# Pdk1, [Pyruvate dehydrogenase (acetyl-transferring)] kinase isozyme 1, mitochondrial in Mus musculus (entries 1 to 155 of 310)

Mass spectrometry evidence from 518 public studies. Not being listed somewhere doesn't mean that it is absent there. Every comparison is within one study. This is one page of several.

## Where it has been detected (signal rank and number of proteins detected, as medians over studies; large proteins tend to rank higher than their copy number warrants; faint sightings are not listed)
right atrium; rank 560 of 5500 (2 studies, 360 to 760)
left ventricle; rank 520 of 4700 (6 studies, 360 to 1100)
right ventricle; rank 570 of 4800 (4 studies, 420 to 780)
left atrium; rank 600 of 5300 (2 studies, 320 to 890)
heart infarct border zone; rank 480 of 2900 (1 study)
skeletal muscle fibers; rank 440 of 1800 (1 study)
cardiomyocytes; rank 460 of 1600 (4 studies, 300 to 580)
heart; rank 690 of 3400 (37 studies, middle half 570 to 820)
naive CD4+ T cells; rank 710 of 3500 (4 studies, 250 to 1100)
triceps brachii muscle; rank 540 of 2000 (1 study)
soleus muscle; rank 880 of 4500 (6 studies, 480 to 1500)
brown adipose tissue; rank 900 of 3800 (10 studies, middle half 800 to 1000)
spleen T cells; rank 890 of 3300 (1 study)
adipose tissue; rank 1300 of 6500 (1 study)
heart left ventricle; rank 860 of 2900 (7 studies, 400 to 1000)
CD4+ T cells; rank 1300 of 6100 (9 studies, middle half 1200 to 2400)
nucleus accumbens; rank 1200 of 5400 (1 study)
kidney tubules; rank 1400 of 6100 (2 studies, 1300 to 1500)
quadriceps muscle; rank 1200 of 4200 (2 studies, 1100 to 1300)
microglia; rank 1500 of 6100 (8 studies, middle half 1400 to 1800)
activated CD4+ T cells; rank 1300 of 4600 (2 studies)
cultured hippocampal neurons; rank 1300 of 4400 (1 study)
naive CD8+ T cells; rank 1400 of 4700 (2 studies, 1200 to 1600)
lung fibroblasts; rank 1700 of 7100 (1 study)
diaphragm; rank 1600 of 6100 (1 study)
thalamus; rank 2000 of 8800 (1 study)
gastrocnemius muscle; rank 1300 of 3800 (4 studies, 1100 to 1800)
muscle-tendon junction; rank 1300 of 3400 (1 study)
hematopoietic progenitor cells; rank 1800 of 6600 (1 study)
alveolar type 2 cells; rank 1400 of 3700 (1 study)
sublingual gland; rank 1400 of 3900 (1 study)
hippocampal neurons; rank 1900 of 7300 (2 studies, 1300 to 2600)
intestinal organoids; rank 1700 of 5300 (2 studies, 1400 to 2000)
prefrontal cortex; rank 1800 of 6200 (3 studies, 1500 to 3100)
mini-oocytes; rank 1800 of 6000 (1 study)
CD8+ T cells; rank 1900 of 6700 (12 studies, middle half 1600 to 2500)
submandibular gland; rank 1500 of 3900 (1 study)
cardiac outflow tract; rank 1900 of 6200 (1 study)
Hoxb8-derived macrophages; rank 1700 of 5100 (2 studies, 1700 to 1800)
astrocytes; rank 2000 of 6800 (2 studies, 1700 to 2300)
gonadal adipose tissue; rank 2000 of 6400 (1 study)
splenic CD4+ T cells; rank 1000 of 1700 (1 study)
C2C12 myotubes; rank 1800 of 5400 (2 studies, 1600 to 2000)
activated splenocytes; rank 1800 of 5000 (1 study)
RAW264.7 cells; rank 1800 of 5300 (3 studies, 760 to 2200)
cortex; rank 1700 of 4200 (3 studies, 1600 to 1800)
CGR8 cells; rank 2000 of 6000 (1 study)
aortic root; rank 1300 of 2400 (1 study)
N9 microglia; rank 2100 of 6300 (1 study)
thymus; rank 2300 of 7800 (3 studies, 2000 to 3000)
pancreas; rank 2200 of 7400 (2 studies, 1900 to 2600)
skeletal muscle; rank 1500 of 3500 (12 studies, middle half 1200 to 2200)
cerebral cortex; rank 2000 of 5600 (12 studies, middle half 1800 to 2500)
striatum; rank 2100 of 6100 (6 studies, 1400 to 2500)
embryonic stem cells; rank 1900 of 5000 (23 studies, middle half 1700 to 2400)
gastruloids; rank 1900 of 5000 (1 study)
hypothalamus; rank 2100 of 6300 (5 studies, 1500 to 2600)
Hepa 1-6 cells; rank 2100 of 6100 (2 studies, 1500 to 2700)
IMG microglial cells; rank 2300 of 7700 (2 studies, 2300 to 2400)
large intestine; rank 2300 of 7300 (1 study)
tibialis anterior muscle; rank 1500 of 3000 (1 study)
sperm; rank 1700 of 4200 (1 study)
colon epithelium (Mus musculus with Citrobacter rodentium); rank 2100 of 6300 (1 study)
nucleus pulposus; rank 1800 of 4300 (1 study)
cultured microglia; rank 2300 of 7000 (1 study)
hippocampus; rank 1900 of 4800 (33 studies, middle half 1600 to 2200)
lymph node T cells; rank 2300 of 7000 (1 study)
muscle; rank 1600 of 3500 (2 studies, 1300 to 1900)
liver; rank 2000 of 5200 (68 studies, middle half 1600 to 2400)
activated T cells; rank 1300 of 2300 (1 study)
kidney; rank 2100 of 5700 (21 studies, middle half 1700 to 2700)
gastric epithelial cells; rank 1800 of 4400 (1 study)
MIN6 cells; rank 2100 of 5600 (2 studies, 1700 to 2500)
T cells; rank 2200 of 6100 (3 studies, 2000 to 2400)
colon epithelial cells; rank 2200 of 5800 (4 studies, 1700 to 3600)
thoracic aorta; rank 2500 of 7900 (1 study)
ovary; rank 2500 of 7900 (1 study)
immortalized bone marrow-derived macrophages; rank 2200 of 5700 (2 studies, 1300 to 3000)
subcutaneous adipose tissue; rank 2700 of 8700 (1 study)
colon; rank 2500 of 7500 (5 studies, 1600 to 4200)
macrophages; rank 2100 of 5500 (2 studies, 2100 to 2200)
intestinal epithelial cells; rank 2500 of 7300 (1 study)
dentate gyrus; rank 2000 of 4700 (1 study)
brain; rank 2200 of 5800 (32 studies, middle half 1800 to 2600)
pancreatic islets; rank 2700 of 8400 (3 studies, 2000 to 2900)
midbrain; rank 2100 of 5100 (1 study)
full-grown oocytes; rank 1900 of 4200 (1 study)
Th2 cells; rank 2500 of 7200 (2 studies, 1100 to 3800)
LLC cells; rank 2200 of 5500 (1 study)
corpus callosum; rank 2100 of 5100 (2 studies, 1500 to 2800)
olfactory bulb; rank 2100 of 4800 (2 studies, 1800 to 2300)
pluripotent stem cells; rank 2500 of 7000 (1 study)
visceral adipose tissue; rank 2800 of 8700 (1 study)
tendon; rank 1800 of 3600 (1 study)
Th17 cells; rank 2100 of 4600 (2 studies, 2000 to 2100)
frontal cortex; rank 2300 of 5400 (2 studies, 1900 to 2600)
primary hepatocytes; rank 2200 of 4900 (2 studies, 2000 to 2300)
hepatocytes; rank 2200 of 5300 (4 studies, 1400 to 3200)
osteoclasts; rank 1800 of 3400 (1 study)
glomerulus; rank 2000 of 4200 (1 study)
Ba/F3 cells; rank 2200 of 4900 (1 study)
rectus femoris muscle; rank 1600 of 2700 (1 study)
blood myeloid cells; rank 2500 of 6000 (1 study)
γδT17 cells; rank 2500 of 6100 (1 study)
stomach; rank 2800 of 7700 (3 studies, 1900 to 3500)
cytotoxic T cells; rank 2600 of 6600 (5 studies, 2500 to 3900)
subcutaneous white adipose tissue; rank 2500 of 6100 (3 studies, 2000 to 2600)
spleen; rank 2800 of 7000 (10 studies, middle half 2000 to 3700)
KP-1 cells; rank 2000 of 3600 (1 study)
T-cell blasts; rank 2200 of 4100 (1 study)
cortical neurons; rank 2700 of 6000 (5 studies, 1200 to 3800)
gonadal white adipocytes; rank 3000 of 7600 (1 study)
peritoneal macrophages; rank 2900 of 6800 (1 study)
spleen B cells; rank 2700 of 5900 (2 studies, 2600 to 2800)
circle of Willis; rank 2200 of 4000 (1 study)
neural retina; rank 2800 of 6200 (2 studies, 2200 to 3300)
C2C12 cells; rank 2800 of 6100 (2 studies, 2500 to 3000)
BMA3.1A7 cells; rank 2600 of 5500 (1 study)
testis; rank 3100 of 7800 (4 studies, 1700 to 4500)
BV-2 cells; rank 3000 of 7100 (2 studies, 2700 to 3300)
immortalized macrophages; rank 2500 of 4900 (1 study)
spermatogonia; rank 2800 of 5900 (2 studies, 2600 to 2900)
B cells; rank 2800 of 6000 (3 studies, 1800 to 2900)
splenic red pulp macrophages; rank 2900 of 6400 (1 study)
MH22a cells; rank 2900 of 6300 (1 study)
spinal cord macrophages; rank 3400 of 8400 (1 study)
cortico-hippocampal neurons; rank 2300 of 3800 (1 study)
marginal zone B cells; rank 2600 of 4900 (1 study)
splenic marginal zone B cells; rank 2600 of 4900 (1 study)
embryo; rank 2800 of 5400 (2 studies, 1900 to 3600)
mixed forebrain culture; rank 2200 of 3300 (1 study)
small intestine epithelium; rank 2500 of 4200 (2 studies, 2100 to 2800)
bone marrow-derived macrophages; rank 3000 of 6200 (7 studies, 2300 to 3400)
liver-recruited macrophages; rank 2600 of 4600 (1 study)
MII oocytes; rank 2800 of 5200 (2 studies, 2200 to 3400)
late 2-cell embryo; rank 2800 of 5200 (2 studies, 2200 to 3400)
podocytes; rank 3300 of 7400 (1 study)
fibroblasts; rank 3500 of 7900 (1 study)
muscle stem cells; rank 3000 of 5900 (2 studies, 1200 to 4700)
hepatoma cells; rank 3600 of 8600 (1 study)
bone marrow; rank 3400 of 7600 (2 studies, 2600 to 4300)
colon (Mus musculus with Citrobacter rodentium); rank 2700 of 4700 (1 study)
brain endothelial cells; rank 3000 of 5500 (3 studies, 1700 to 3700)
KPK cells; rank 2400 of 3700 (1 study)
activated B cells; rank 3600 of 7800 (2 studies, 2800 to 4400)
neuroblastoma tumor; rank 3700 of 8200 (2 studies, 3100 to 4300)
cerebellum; rank 3300 of 6700 (4 studies, 3200 to 3900)
liver sinusoidal endothelial cells; rank 3300 of 6500 (1 study)
distal colon; rank 3100 of 6000 (1 study)
epididymal white adipose tissue; rank 3000 of 5500 (4 studies, 2800 to 4100)
pancreatic cancer organoids; rank 2900 of 5100 (1 study)
late 1-cell embryo; rank 3000 of 5200 (2 studies, 2500 to 3500)
blood progenitor cells; rank 3800 of 8300 (1 study)
fetal liver HSPCs; rank 2600 of 3800 (1 study)
morula; rank 2800 of 4300 (2 studies, 2000 to 3600)